Sus scrofa COL17A1 – Collagen type XVII alpha 1 chain [I3LJA8]

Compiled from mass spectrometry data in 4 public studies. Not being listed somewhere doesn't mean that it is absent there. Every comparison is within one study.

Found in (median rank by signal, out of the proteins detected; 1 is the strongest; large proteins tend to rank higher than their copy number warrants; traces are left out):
* pancreatic ductal organoids [rank 580 of 8300 (1 study)]
* IPEC-J2 cells (Sus scrofa with Salmonella enterica) [rank 730 of 2100 (1 study)]
* IPEC-J2 cells [rank 1100 of 2000 (1 study)]
* proximal colon [rank 1700 of 3500 (1 study)]
* stomach fundus [rank 1400 of 2400 (1 study)]
* cecum [rank 2100 of 3500 (1 study)]
* endometrium [rank 3500 of 5100 (1 study)]